## Bordetella pertussis rpiA Ribose-5-phosphate isomerase A

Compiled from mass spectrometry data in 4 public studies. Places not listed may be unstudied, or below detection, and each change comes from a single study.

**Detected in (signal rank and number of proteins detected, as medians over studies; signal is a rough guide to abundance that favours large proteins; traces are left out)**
cultured cells: #600 of 1500 (3 studies, 460 to 840)

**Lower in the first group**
Bordetella pertussis Tohama I cultured in Steiner-Scholte medium | hfq deletion vs wild type, both in iron-depleted medium | quantified only in WT iron-depleted (n=4)
Bordetella pertussis Tohama I cultured in Steiner-Scholte medium | iron-depleted vs iron-replete medium, hfq mutant | quantified only in hfq mutant iron-replete (n=4)